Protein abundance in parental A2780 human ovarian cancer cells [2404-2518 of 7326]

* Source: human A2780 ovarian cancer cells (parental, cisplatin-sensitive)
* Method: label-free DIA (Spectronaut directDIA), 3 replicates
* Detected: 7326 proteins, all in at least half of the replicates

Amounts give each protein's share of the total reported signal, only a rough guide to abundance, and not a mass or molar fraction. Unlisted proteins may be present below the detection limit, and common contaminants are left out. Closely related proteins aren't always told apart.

| symbol | abundance (ppm) |
| --- | --- |
| MED17 | 62 |
| SPRYD4 | 62 |
| CAT | 62 |
| EPB41 | 62 |
| YAP1 | 62 |
| GPN1 | 62 |
| RBM19 | 62 |
| NELFA | 62 |
| NCBP2AS2 | 62 |
| TSEN15 | 62 |
| RNF213 | 62 |
| PCID2 | 62 |
| MRPL14 | 62 |
| NOL10 | 62 |
| TAP1 | 62 |
| CLP1 | 62 |
| ZC3H14 | 62 |
| GMEB1 | 62 |
| QDPR | 62 |
| CDK5RAP1 | 62 |
| DERPC | 62 |
| EXOC6 | 62 |
| CXXC4 | 62 |
| ANXA4 | 62 |
| PARD3 | 62 |
| ADO | 62 |
| ATP6V1H | 62 |
| CEP170 | 62 |
| NLE1 | 62 |
| BID | 62 |
| CIAO2B | 62 |
| NAB2 | 62 |
| GSK3B | 62 |
| PCGF2 | 62 |
| UBL7 | 62 |
| PAWR | 61 |
| CSTF1 | 61 |
| NCBP3 | 61 |
| STAU1 | 61 |
| HIP1R | 61 |
| LIG3 | 61 |
| SYMPK | 61 |
| SRP19 | 61 |
| ATP2A2 | 61 |
| ZMYM2 | 61 |
| RPRD2 | 61 |
| RRP1 | 61 |
| COG4 | 61 |
| DOCK7 | 61 |
| C19orf25 | 61 |
| ZFYVE19 | 61 |
| NAPG | 61 |
| OXA1L | 61 |
| SAMM50 | 61 |
| BUB1B | 61 |
| CCDC25 | 60 |
| PPP6R1 | 60 |
| CHMP2A | 60 |
| FKBP14 | 60 |
| PDCL3 | 60 |
| TP53RK | 60 |
| PDCD2L | 60 |
| NRBP1 | 60 |
| DCAF13 | 60 |
| SCAMP3 | 60 |
| SLK | 60 |
| MPDU1 | 60 |
| COL3A1 | 60 |
| PPAN | 60 |
| GYG1 | 60 |
| TASOR2 | 60 |
| PPIL1 | 60 |
| TBL1X | 60 |
| TSR1 | 60 |
| UBR5 | 60 |
| RBM34 | 60 |
| TFB1M | 60 |
| DDB2 | 60 |
| PHF23 | 60 |
| RRP9 | 60 |
| DDX51 | 60 |
| PRKAA1 | 60 |
| MPI | 60 |
| DCAF8 | 60 |
| THOC7 | 60 |
| GINS1 | 60 |
| SBNO1 | 60 |
| AKAP17A | 59 |
| PDS5B | 59 |
| CLK3 | 59 |
| GCLM | 59 |
| ASF1B | 59 |
| SNCA | 59 |
| WASL | 59 |
| PEA15 | 59 |
| ITGA5 | 59 |
| EMC1 | 59 |
| TRAPPC5 | 59 |
| DHX8 | 59 |
| STRN4 | 59 |
| POGZ | 59 |
| GBF1 | 59 |
| RABL3 | 59 |
| QRICH1 | 59 |
| SNX4 | 59 |
| ANKRD17 | 59 |
| EHD4 | 59 |
| CRNKL1 | 59 |
| AKR7A2 | 59 |
| RRBP1 | 59 |
| PAAF1 | 59 |
| PSMF1 | 59 |
| SYPL1 | 59 |
| PITPNA | 59 |
| CCDC22 | 59 |